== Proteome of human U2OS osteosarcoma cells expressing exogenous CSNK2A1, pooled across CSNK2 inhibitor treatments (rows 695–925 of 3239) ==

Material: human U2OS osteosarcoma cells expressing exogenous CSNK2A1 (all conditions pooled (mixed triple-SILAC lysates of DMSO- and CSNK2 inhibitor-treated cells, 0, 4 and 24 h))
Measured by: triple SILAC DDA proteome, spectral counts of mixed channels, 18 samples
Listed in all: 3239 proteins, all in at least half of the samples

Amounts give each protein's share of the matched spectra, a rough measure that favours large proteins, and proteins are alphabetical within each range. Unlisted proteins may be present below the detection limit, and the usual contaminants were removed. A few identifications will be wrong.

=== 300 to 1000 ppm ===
ADSL; ANP32E; AP1B1; APMAP; ARCN1; ATAD2/ATAD2B; ATP5F1C; BAZ1B; BOP1; CBR3/CBR1.
CNP; COTL1; CPSF1; CTNND1; DDX46; DNAJB1; EIF2AK2; EIF4B; ELAVL1; EPB41L3.
FBL; GLRX3; GNAL/GNAS; HACD3; HARS1; HMGA1; HNRNPUL1; HNRNPUL2; HSPA6/HSPA7; KIF4A/KIF6.
LPP; MTAP; MTREX; NIT2; NME2; NPM3; NQO1; NUDT5; PFKM; PPAT.
PSMB3; PSME3; PYCR1; RANBP17/XPO7; RFC2; RPL23; RPS10/RPS10P5; RPS19; RPS6; RTRAF.
SART1; SEPHS1; SF1; SLC25A24; SNRPA; SON; SPR; ST13/ST13P4/ST13P5; STAT3; TCERG1.
TK1; TOMM34; TP53BP1; TSN; U2AF1/U2AF1L4; UBE2K; USO1; WARS1; WBP11; YWHAH.

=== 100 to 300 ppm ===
ACIN1; ACO1; ACOT2; ACOT7; ACSL3; ACTL6B/ACTL6A; ADK; AIMP2; ALDH1A2/ALDH1A1/ALDH1B1/…; ANP32B; ANXA4; AP1G1; AP2M1; APEH; API5; APRT; ATP6V1B1/ATP6V1B2; ATXN10; BCAS2; BCAT1.
BRAT1; BRIX1; CALD1; CAPRIN1; CAT; CCAR1; CCN1; CD2AP; CDC37; CIAPIN1; CMPK1; COPS2; COPS3; COPS4; CORO6/CORO1C; CPOX; CRKL; CSTF2; CYC1; DDX42.
DEK; DHX30; DNAJA1; DNAJA2; DRG1; DYNC1LI1; EIF2B2; EIF4E1B/EIF4E; EIF4H; EIF5; EIF5B; ELOC; EMG1; FARSA; FARSB; FERMT2; FXR1; FYN/YES1/FGR; GBF1; GLO1.
GNB3/GNB1; GNPNAT1; GPD2; GPS1; GRSF1; GSS; H1-10; H2BC11/H2BC17/H2BC3/…; HDAC1; HDAC2; HDLBP; HMGB2; HNRNPA0; HNRNPH2; HSPBP1; IARS2; ILK; KPNA4; LASP1; LUC7L3.
MAGEB2/MAGEB4/MAGEB1/…; MAP1B; MAP2K2; ME2; MSH2; MTA2; MTCH2; NAE1; NANS; NDRG1; NDRG3; NRDC; NSUN2; NTMT1; NUP160; NUP205; NUP214; NUTF2; OGFR; OPA1.
OXCT1/OXCT2; OXSR1; PNN; PPME1; PPP2R5D; PREP; PSAT1; PSIP1; PSMA4; PXN; RAB2A; RAC3/RAC1; RALY; RAP1A; RBM12; RBP1; RFC3; RFC4; RFC5; RPL31.
RPL37AP8/RPL37A; RPS14; RPS15; RPS26; RPS27; S100A10; SCFD1; SEC13; SFXN1; SMC1A; SMCHD1; SMU1; SNRPB/SNRPN; SNRPF; SNX1; SORD; SRSF9; SSBP1; STAU1; SYNPO.
TBL3; TCOF1; TIGAR; TIMM44; TMOD1/TMOD3; TRA2B; TRMT10C; TWF1; TXN; TXNL1; UAP1; UBE2N/UBE2NL; UBE2V1; UBTF; UQCRFS1P1/UQCRFS1; UROD; USP39; VPS26A/VPS26B; WDR12; YARS2.
YKT6.